Protein abundance in leg skeletal muscle of immunodeficient NSG mice (rows 1–279 of 3637)

Leg muscle from NSG mice, an immunodeficient strain, was profiled by fast label-free data-independent acquisition. The mice had received vehicle, wild-type L-asparaginase or the Q59L variant with reduced glutaminase activity, and were sampled between day 0 and day 8. All animals are pooled into a single muscle inventory. Asparaginase depletes asparagine and, in the wild-type form, glutamine from the circulation.

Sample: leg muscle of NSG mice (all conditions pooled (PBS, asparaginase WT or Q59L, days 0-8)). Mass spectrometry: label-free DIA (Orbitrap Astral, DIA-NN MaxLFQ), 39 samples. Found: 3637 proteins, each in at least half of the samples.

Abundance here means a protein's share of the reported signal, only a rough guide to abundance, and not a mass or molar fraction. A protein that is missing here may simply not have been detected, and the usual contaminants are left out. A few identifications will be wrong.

| gene | description | amount (ppm) | seen in |
| --- | --- | --- | --- |
| Myl1 | Myosin light chain 1/3, skeletal muscle isoform | 160000 | 39/39 |
| Ckm | Creatine kinase M-type | 45000 | 39/39 |
| Myl11 | Myosin regulatory light chain 11 | 38000 | 39/39 |
| Tpm1 | Tropomyosin alpha-1 chain | 35000 | 39/39 |
| Actb/Actg1 | Actin, cytoplasmic 1 | 35000 | 39/39 |
| Aldoa | Fructose-bisphosphate aldolase A | 32000 | 39/39 |
| Pygm | Glycogen phosphorylase, muscle form | 31000 | 39/39 |
| Acta1 | Actin, alpha skeletal muscle | 26000 | 39/39 |
| Gapdh | Glyceraldehyde-3-phosphate dehydrogenase | 21000 | 39/39 |
| Tnni2 | Troponin I, fast skeletal muscle | 15000 | 39/39 |
| Myh4 | Myosin-4 | 14000 | 39/39 |
| Ca3 | Carbonic anhydrase 3 | 14000 | 39/39 |
| Eno3 | Beta-enolase | 14000 | 39/39 |
| Tpm2 | Tropomyosin beta chain | 11000 | 39/39 |
| Ldha | L-lactate dehydrogenase A chain | 11000 | 39/39 |
| Tnnc2 | Troponin C, skeletal muscle | 11000 | 39/39 |
| Pkm | Pyruvate kinase PKM | 10000 | 39/39 |
| Pgk1 | Phosphoglycerate kinase 1 | 9500 | 39/39 |
| Hbb-bs | Beta-globin | 8500 | 39/39 |
| Mybpc2 | Myosin-binding protein C, fast-type | 8400 | 39/39 |
| Pgam2 | Phosphoglycerate mutase 2 | 7300 | 39/39 |
| Atp2a1 | Sarcoplasmic/endoplasmic reticulum calcium ATPase 1 | 7200 | 39/39 |
| Hba | Hemoglobin subunit alpha | 7200 | 39/39 |
| Tpi1 | Triosephosphate isomerase | 7100 | 39/39 |
| Casq1 | Calsequestrin-1 | 6900 | 39/39 |
| Atp5f1b | ATP synthase F(1) complex catalytic subunit beta, mitochondrial | 6300 | 39/39 |
| Actn3 | Alpha-actinin-3 | 6100 | 39/39 |
| Ak1 | Adenylate kinase isoenzyme 1 | 6000 | 39/39 |
| Atp2a2 | Sarcoplasmic/endoplasmic reticulum calcium ATPase 2 | 5600 | 39/39 |
| Mdh2 | Malate dehydrogenase, mitochondrial | 5500 | 39/39 |
| Atp2a3 | Sarcoplasmic/endoplasmic reticulum calcium ATPase 3 | 5400 | 39/39 |
| Slc25a4 | ADP/ATP translocase 1 | 5400 | 39/39 |
| Atp5f1a | ATP synthase F(1) complex subunit alpha, mitochondrial | 4800 | 39/39 |
| Ldb3 | LIM domain-binding protein 3 | 4600 | 39/39 |
| Ckmt2 | Creatine kinase S-type, mitochondrial | 4200 | 39/39 |
| Alb | Albumin | 4000 | 39/39 |
| Pfkm | ATP-dependent 6-phosphofructokinase, muscle type | 4000 | 39/39 |
| Pgm1 | Phosphoglucomutase-1 | 3700 | 39/39 |
| Cox5b | Cytochrome c oxidase subunit 5B, mitochondrial | 3600 | 39/39 |
| Cfl2 | Cofilin-2 | 3600 | 39/39 |
| Col1a2 | Collagen alpha-2(I) chain | 3400 | 39/39 |
| Myoz1 | Myozenin-1 | 3000 | 39/39 |
| Mdh1 | Malate dehydrogenase, cytoplasmic | 2900 | 39/39 |
| Gpi | Glucose-6-phosphate isomerase | 2800 | 39/39 |
| Aco2 | Aconitate hydratase, mitochondrial | 2700 | 39/39 |
| Myom2 | Myomesin 2 | 2600 | 39/39 |
| Myh1 | Myosin-1 | 2500 | 39/39 |
| Fabp3 | Fatty acid-binding protein, heart | 2300 | 39/39 |
| Actn2 | Alpha-actinin-2 | 2200 | 39/39 |
| Myom1 | Myomesin-1 | 2200 | 39/39 |
| Des | Desmin | 2200 | 39/39 |
| Col1a1 | Collagen alpha-1(I) chain | 2200 | 39/39 |
| Eno1 | Alpha-enolase | 2200 | 39/39 |
| Fabp4 | Fatty acid-binding protein, adipocyte | 2100 | 39/39 |
| Calm1/Calm2/Calm3 | Calmodulin-1 | 2000 | 39/39 |
| Ckmt1 | Creatine kinase U-type, mitochondrial | 1800 | 39/39 |
| Pebp1 | Phosphatidylethanolamine-binding protein 1 | 1800 | 39/39 |
| Srl | Sarcalumenin | 1600 | 39/39 |
| Hspa8 | Heat shock cognate 71 kDa protein | 1600 | 39/39 |
| Cs | Citrate synthase, mitochondrial | 1600 | 39/39 |
| Mtco2 | Cytochrome c oxidase subunit 2 | 1600 | 39/39 |
| Gpd1 | Glycerol-3-phosphate dehydrogenase [NAD(+)], cytoplasmic | 1500 | 39/39 |
| Agl | Glycogen debranching enzyme | 1500 | 39/39 |
| Mb | Myoglobin | 1500 | 39/39 |
| Pdlim5 | PDZ and LIM domain protein 5 | 1500 | 39/39 |
| Pdhb | Pyruvate dehydrogenase E1 component subunit beta, mitochondrial | 1400 | 39/39 |
| Prdx1 | Peroxiredoxin-1 | 1400 | 39/39 |
| Atp5f1c | ATP synthase F(1) complex subunit gamma, mitochondrial | 1400 | 39/39 |
| Neb | Nebulin | 1400 | 39/39 |
| Etfa | Electron transfer flavoprotein subunit alpha, mitochondrial | 1400 | 39/39 |
| Fkbp1a | Peptidyl-prolyl cis-trans isomerase FKBP1A | 1400 | 39/39 |
| Ndufa4 | Cytochrome c oxidase subunit NDUFA4 | 1400 | 39/39 |
| Atp5mf | ATP synthase F(0) complex subunit f, mitochondrial | 1400 | 39/39 |
| Eef1a1 | Elongation factor 1-alpha 1 | 1400 | 39/39 |
| Bin1 | Myc box-dependent-interacting protein 1 | 1400 | 39/39 |
| Mybpc1 | Myosin-binding protein C, slow-type | 1400 | 39/39 |
| Lum | Lumican | 1300 | 39/39 |
| Ttn | Titin | 1300 | 39/39 |
| Idh3a | Isocitrate dehydrogenase [NAD] subunit alpha, mitochondrial | 1300 | 39/39 |
| Pdha1 | Pyruvate dehydrogenase E1 component subunit alpha, somatic form, mitochondrial | 1300 | 39/39 |
| Dbi | Acyl-CoA-binding protein | 1200 | 39/39 |
| Cycs | Cytochrome c, somatic | 1200 | 39/39 |
| Acyp2 | Acylphosphatase-2 | 1200 | 39/39 |
| Atp5pf | ATP synthase peripheral stalk subunit F6, mitochondrial | 1200 | 39/39 |
| Uqcrc2 | Cytochrome b-c1 complex subunit 2, mitochondrial | 1200 | 39/39 |
| H4c1 | Histone H4 | 1200 | 39/39 |
| Got2 | Aspartate aminotransferase, mitochondrial | 1200 | 39/39 |
| Cox4i1 | Cytochrome c oxidase subunit 4 isoform 1, mitochondrial | 1200 | 39/39 |
| Nme1 | Nucleoside diphosphate kinase A | 1200 | 39/39 |
| Anxa6 | Annexin A6 | 1200 | 39/39 |
| Pdlim3 | PDZ and LIM domain protein 3 | 1200 | 39/39 |
| Atp5f1d | ATP synthase F(1) complex subunit delta, mitochondrial | 1100 | 39/39 |
| Ywhae | 14-3-3 protein epsilon | 1100 | 39/39 |
| Hspe1 | 10 kDa heat shock protein, mitochondrial | 1100 | 39/39 |
| Uqcrc1 | Cytochrome b-c1 complex subunit 1, mitochondrial | 1100 | 39/39 |
| Ywhag | 14-3-3 protein gamma | 1100 | 39/39 |
| Adss1 | Adenylosuccinate synthetase isozyme 1 | 1100 | 39/39 |
| Cox5a | Cytochrome c oxidase subunit 5A, mitochondrial | 1100 | 39/39 |
| Atp5po | ATP synthase peripheral stalk subunit OSCP, mitochondrial | 1100 | 39/39 |
| Dld | Dihydrolipoyl dehydrogenase, mitochondrial | 1100 | 39/39 |
| Serpina1b | Alpha-1-antitrypsin 1-2 | 1100 | 39/39 |
| Got1 | Aspartate aminotransferase, cytoplasmic | 1000 | 39/39 |
| Gstm1 | Glutathione S-transferase Mu 1 | 1000 | 39/39 |
| Etfb | Electron transfer flavoprotein subunit beta | 1000 | 39/39 |
| Hspa5 | Endoplasmic reticulum chaperone BiP | 1000 | 39/39 |
| Myot | Myotilin | 990 | 39/39 |
| Acadm | Medium-chain specific acyl-CoA dehydrogenase, mitochondrial | 980 | 39/39 |
| Vim | Vimentin | 960 | 39/39 |
| Ppia | Peptidyl-prolyl cis-trans isomerase A | 960 | 39/39 |
| Sptbn2 | Spectrin beta chain | 960 | 24/39 |
| Ogdh | 2-oxoglutarate dehydrogenase complex component E1 | 960 | 39/39 |
| Myh8 | Myosin-8 | 940 | 39/39 |
| Tpt1 | Translationally-controlled tumor protein | 930 | 39/39 |
| Flnc | Filamin-C | 920 | 39/39 |
| Eef1a2 | Elongation factor 1-alpha 2 | 910 | 39/39 |
| Sdha | Succinate dehydrogenase [ubiquinone] flavoprotein subunit, mitochondrial | 900 | 39/39 |
| Acadl | Long-chain specific acyl-CoA dehydrogenase, mitochondrial | 900 | 39/39 |
| Slc25a3 | Solute carrier family 25 member 3 | 890 | 39/39 |
| Dlat | Dihydrolipoyllysine-residue acetyltransferase component of pyruvate dehydrogenase complex, mitochondrial | 870 | 39/39 |
| Hadh | Hydroxyacyl-coenzyme A dehydrogenase, mitochondrial | 860 | 39/39 |
| Mif | Macrophage migration inhibitory factor | 860 | 39/39 |
| Atp5me | ATP synthase F(0) complex subunit e, mitochondrial | 860 | 39/39 |
| Myh2 | Myosin-2 | 850 | 39/39 |
| Prdx5 | Peroxiredoxin-5, mitochondrial | 850 | 39/39 |
| Fh | Fumarate hydratase, mitochondrial | 840 | 39/39 |
| Hspb7 | Heat shock protein beta-7 | 830 | 39/39 |
| Tnnt3 | Troponin T, fast skeletal muscle | 830 | 39/39 |
| Mybph | Myosin-binding protein H | 820 | 39/39 |
| Vdac1 | Non-selective voltage-gated ion channel VDAC1 | 800 | 39/39 |
| Rps27a | Ubiquitin-ribosomal protein eS31 fusion protein | 790 | 39/39 |
| Ndufv2 | NADH dehydrogenase [ubiquinone] flavoprotein 2, mitochondrial | 790 | 39/39 |
| Sdhb | Succinate dehydrogenase [ubiquinone] iron-sulfur subunit, mitochondrial | 780 | 39/39 |
| Sod2 | Superoxide dismutase [Mn], mitochondrial | 770 | 39/39 |
| Vcp | Transitional endoplasmic reticulum ATPase | 770 | 39/39 |
| Atp5pd | ATP synthase peripheral stalk subunit d, mitochondrial | 770 | 39/39 |
| Hsp90ab1 | Heat shock protein HSP 90-beta | 770 | 39/39 |
| Uqcrh | Cytochrome b-c1 complex subunit 6, mitochondrial | 770 | 26/39 |
| Capza2 | F-actin-capping protein subunit alpha-2 | 750 | 39/39 |
| Dcn | Decorin | 740 | 39/39 |
| Serpinb6 | Serpin B6 | 720 | 39/39 |
| Hpx | Hemopexin | 710 | 39/39 |
| P4hb | Protein disulfide-isomerase | 690 | 39/39 |
| Txn | Thioredoxin | 690 | 39/39 |
| Ugp2 | UTP--glucose-1-phosphate uridylyltransferase | 680 | 39/39 |
| Myl3 | Myosin light chain 3 | 670 | 39/39 |
| Glo1 | Lactoylglutathione lyase | 660 | 39/39 |
| Prdx4 | Peroxiredoxin-4 | 660 | 39/39 |
| Myh6 | Myosin-6 | 650 | 39/39 |
| Tmod4 | Tropomodulin-4 | 640 | 39/39 |
| Cmbl | Carboxymethylenebutenolidase homolog | 630 | 39/39 |
| Tubb4b | Tubulin beta-4B chain | 630 | 39/39 |
| Hadhb | Trifunctional enzyme subunit beta, mitochondrial | 630 | 39/39 |
| Cox7a1 | Cytochrome c oxidase subunit 7A1, mitochondrial | 630 | 39/39 |
| Idh3b | Isocitrate dehydrogenase [NAD] subunit, mitochondrial | 620 | 39/39 |
| Prdx2 | Peroxiredoxin-2 | 620 | 39/39 |
| Hadha | Trifunctional enzyme subunit alpha, mitochondrial | 620 | 39/39 |
| Ampd1 | AMP deaminase 1 | 620 | 39/39 |
| Ndufs3 | NADH dehydrogenase [ubiquinone] iron-sulfur protein 3, mitochondrial | 620 | 39/39 |
| Tuba4a | Tubulin alpha-4A chain | 610 | 39/39 |
| Synpo2 | Synaptopodin-2 | 610 | 39/39 |
| Nme2 | Nucleoside diphosphate kinase B | 600 | 39/39 |
| Fhl1 | Four and a half LIM domains protein 1 | 600 | 39/39 |
| Acat1 | Acetyl-CoA acetyltransferase, mitochondrial | 600 | 39/39 |
| Uqcrfs1 | Cytochrome b-c1 complex subunit Rieske, mitochondrial | 600 | 39/39 |
| Hint1 | Adenosine 5'-monophosphoramidase HINT1 | 590 | 39/39 |
| Dlst | Dihydrolipoyllysine-residue succinyltransferase component of 2-oxoglutarate dehydrogenase complex, mitochondrial | 580 | 39/39 |
| Prdx3 | Thioredoxin-dependent peroxide reductase, mitochondrial | 580 | 39/39 |
| Idh2 | Isocitrate dehydrogenase [NADP], mitochondrial | 570 | 39/39 |
| Serpina3k | Serine protease inhibitor A3K | 560 | 39/39 |
| Ndufa10 | NADH dehydrogenase [ubiquinone] 1 alpha subcomplex subunit 10, mitochondrial | 550 | 39/39 |
| Rplp2 | Large ribosomal subunit protein P2 | 550 | 39/39 |
| Eef2 | Elongation factor 2 | 540 | 39/39 |
| Pvalb | Parvalbumin alpha | 530 | 39/39 |
| Ampd3 | AMP deaminase 3 | 530 | 39/39 |
| Ttr | Transthyretin | 520 | 39/39 |
| Gstp1 | Glutathione S-transferase P 1 | 520 | 39/39 |
| Nipsnap2 | Protein NipSnap homolog 2 | 510 | 39/39 |
| Capzb | F-actin-capping protein subunit beta | 510 | 39/39 |
| Pfn2 | Profilin-2 | 510 | 39/39 |
| Sucla2 | Succinate--CoA ligase [ADP-forming] subunit beta, mitochondrial | 510 | 39/39 |
| Plec | Plectin | 500 | 39/39 |
| Ndufs4 | NADH dehydrogenase [ubiquinone] iron-sulfur protein 4, mitochondrial | 500 | 39/39 |
| Ogn | Mimecan | 490 | 39/39 |
| Cox7c | Cytochrome c oxidase subunit 7C, mitochondrial | 480 | 39/39 |
| Tufm | Elongation factor Tu, mitochondrial | 480 | 39/39 |
| Trim72 | Tripartite motif-containing protein 72 | 480 | 39/39 |
| Crat | Carnitine O-acetyltransferase | 480 | 39/39 |
| Apoa1 | Apolipoprotein A-I | 470 | 39/39 |
| Ndufs8 | NADH dehydrogenase [ubiquinone] iron-sulfur protein 8, mitochondrial | 470 | 39/39 |
| Ndufs1 | NADH-ubiquinone oxidoreductase 75 kDa subunit, mitochondrial | 460 | 39/39 |
| Slc25a12 | Electrogenic aspartate/glutamate antiporter SLC25A12, mitochondrial | 460 | 39/39 |
| Ctsd | Cathepsin D | 460 | 39/39 |
| Uqcrb | Cytochrome b-c1 complex subunit 7 | 450 | 39/39 |
| Hspa9 | Stress-70 protein, mitochondrial | 440 | 39/39 |
| Acadvl | Very long-chain specific acyl-CoA dehydrogenase, mitochondrial | 440 | 39/39 |
| Acads | Short-chain specific acyl-CoA dehydrogenase, mitochondrial | 430 | 39/39 |
| Vdac3 | Non-selective voltage-gated ion channel VDAC3 | 420 | 39/39 |
| Prdx6 | Peroxiredoxin-6 | 420 | 39/39 |
| Atp5pb | ATP synthase peripheral stalk subunit b, mitochondrial | 420 | 39/39 |
| Ldhb | L-lactate dehydrogenase B chain | 420 | 39/39 |
| Rtn2 | Reticulon-2 | 410 | 39/39 |
| Slc25a11 | Mitochondrial 2-oxoglutarate/malate carrier protein | 410 | 39/39 |
| Smyd1 | Histone-lysine N-methyltransferase Smyd1 | 410 | 39/39 |
| Suclg1 | Succinate--CoA ligase [ADP/GDP-forming] subunit alpha, mitochondrial | 400 | 39/39 |
| Decr1 | 2,4-dienoyl-CoA reductase [(3E)-enoyl-CoA-producing], mitochondrial | 400 | 39/39 |
| Eci1 | Enoyl-CoA delta isomerase 1, mitochondrial | 400 | 39/39 |
| H2bc18 | Histone H2B type 2-B | 400 | 39/39 |
| Serpina1a/Serpina1c | Alpha-1-antitrypsin 1-1 | 400 | 39/39 |
| Padi2 | Protein-arginine deiminase type-2 | 390 | 39/39 |
| Ahnak | AHNAK nucleoprotein | 390 | 39/39 |
| Pgp | Glycerol-3-phosphate phosphatase | 390 | 39/39 |
| Prr33 | Proline-rich protein 33 | 390 | 39/39 |
| Mpz | Myelin protein P0 | 390 | 39/39 |
| Sh3bgr | SH3 domain-binding glutamic acid-rich protein | 380 | 39/39 |
| Gstm2 | Glutathione S-transferase Mu 2 | 380 | 39/39 |
| Apobec2 | C->U-editing enzyme APOBEC-2 | 370 | 39/39 |
| Anxa5 | Annexin A5 | 370 | 39/39 |
| Ran | GTP-binding nuclear protein Ran | 370 | 39/39 |
| Sar1b | Small COPII coat GTPase SAR1B | 370 | 39/39 |
| Naca | Nascent polypeptide-associated complex subunit alpha, muscle-specific form | 360 | 39/39 |
| Vdac2 | Non-selective voltage-gated ion channel VDAC2 | 360 | 39/39 |
| Esd | S-formylglutathione hydrolase | 360 | 39/39 |
| Prelp | Prolargin | 360 | 39/39 |
| Myl2 | Myosin regulatory light chain 2, ventricular/cardiac muscle isoform | 360 | 38/39 |
| Mylk2 | Myosin light chain kinase 2, skeletal/cardiac muscle | 360 | 39/39 |
| Stip1 | Stress-induced-phosphoprotein 1 | 360 | 39/39 |
| Acaa2 | 3-ketoacyl-CoA thiolase, mitochondrial | 350 | 39/39 |
| Fhl3 | Four and a half LIM domains protein 3 | 350 | 39/39 |
| Ndufa9 | NADH dehydrogenase [ubiquinone] 1 alpha subcomplex subunit 9, mitochondrial | 350 | 39/39 |
| Acp1 | Low molecular weight phosphotyrosine protein phosphatase | 350 | 39/39 |
| Tcap | Telethonin | 340 | 39/39 |
| C1qbp | Complement component 1 Q subcomponent-binding protein, mitochondrial | 340 | 39/39 |
| Ube2l3 | Ubiquitin-conjugating enzyme E2 L3 | 340 | 39/39 |
| Ndufv1 | NADH dehydrogenase [ubiquinone] flavoprotein 1, mitochondrial | 340 | 39/39 |
| Ca2 | Carbonic anhydrase 2 | 340 | 39/39 |
| Psma7 | Proteasome subunit alpha type-7 | 330 | 39/39 |
| Ivd | Isovaleryl-CoA dehydrogenase, mitochondrial | 330 | 39/39 |
| Pdia3 | Protein disulfide-isomerase A3 | 330 | 39/39 |
| Ndufb10 | NADH dehydrogenase [ubiquinone] 1 beta subcomplex subunit 10 | 330 | 39/39 |
| Hspb1 | Heat shock protein beta-1 | 320 | 39/39 |
| Sypl2 | Synaptophysin-like protein 2 | 320 | 39/39 |
| Ndufs2 | NADH dehydrogenase [ubiquinone] iron-sulfur protein 2, mitochondrial | 320 | 39/39 |
| Ndufa6 | NADH dehydrogenase [ubiquinone] 1 alpha subcomplex subunit 6 | 320 | 39/39 |
| Ndufa13 | NADH dehydrogenase [ubiquinone] 1 alpha subcomplex subunit 13 | 320 | 39/39 |
| Cox7a2 | Cytochrome c oxidase subunit 7A2, mitochondrial | 310 | 39/39 |
| Idh3g | Isocitrate dehydrogenase [NAD] subunit gamma 1, mitochondrial | 310 | 39/39 |
| Fkbp3 | Peptidyl-prolyl cis-trans isomerase FKBP3 | 310 | 39/39 |
| Qdpr | Dihydropteridine reductase | 310 | 39/39 |
| Aspn | Asporin | 310 | 39/39 |
| Aldh6a1 | Methylmalonate-semialdehyde/malonate-semialdehyde dehydrogenase [acylating], mitochondrial | 300 | 39/39 |
| Immt | MICOS complex subunit Mic60 | 300 | 39/39 |
| Cavin1 | Caveolae-associated protein 1 | 300 | 39/39 |
| Lmna | Prelamin-A/C | 300 | 39/39 |
| Hspd1 | 60 kDa heat shock protein, mitochondrial | 300 | 39/39 |
| Atp1a2 | Sodium/potassium-transporting ATPase subunit alpha-2 | 300 | 39/39 |
| Akr1b1 | Aldo-keto reductase family 1 member B1 | 300 | 39/39 |
| Ndufa7 | NADH dehydrogenase [ubiquinone] 1 alpha subcomplex subunit 7 | 300 | 39/39 |
| Ube2v2 | Ubiquitin-conjugating enzyme E2 variant 2 | 300 | 39/39 |
| Cyc1 | Cytochrome c1, heme protein, mitochondrial | 290 | 39/39 |
| Sod1 | Superoxide dismutase [Cu-Zn] | 290 | 39/39 |
| Pfn1 | Profilin-1 | 290 | 39/39 |
| Oxct1 | Succinyl-CoA:3-ketoacid coenzyme A transferase 1, mitochondrial | 290 | 39/39 |
| Gatd3 | Glutamine amidotransferase-like class 1 domain-containing protein 3, mitochondrial | 290 | 39/39 |
| Pzp | Pregnancy zone protein | 290 | 39/39 |
| Rps3 | Small ribosomal subunit protein uS3 | 290 | 39/39 |
| Slc25a5 | ADP/ATP translocase 2 | 290 | 39/39 |
| Ndufab1 | Acyl carrier protein, mitochondrial | 290 | 39/39 |
| Anxa2 | Annexin A2 | 290 | 39/39 |
| H1-4 | Histone H1.4 | 280 | 39/39 |
| Calr | Calreticulin | 280 | 39/39 |
| Ces1d | Carboxylesterase 1D | 280 | 39/39 |
| Kng1 | Kininogen-1 | 280 | 39/39 |
| Tsc22d4 | TSC22 domain family protein 4 | 280 | 32/39 |
| Atp5mg | ATP synthase F(0) complex subunit g, mitochondrial | 280 | 39/39 |
| Ywhaz | 14-3-3 protein zeta/delta | 280 | 39/39 |
| Gys1 | Glycogen [starch] synthase, muscle | 270 | 39/39 |
| Me1 | NADP-dependent malic enzyme | 270 | 39/39 |
| Hibadh | 3-hydroxyisobutyrate dehydrogenase, mitochondrial | 270 | 39/39 |
| Klhl41 | Kelch-like protein 41 | 270 | 39/39 |

This is a fast, glycolytic muscle: myosin light chain 1/3, fast troponins I and C, myosin-4 (type IIb), alpha-actinin-3 and SERCA1 rank high, along with creatine kinase M, glycogen phosphorylase and glycolytic enzymes such as aldolase A, beta-enolase and PGAM2. Carbonic anhydrase 3 and collagen I reflect slow fibres and connective tissue within the sample.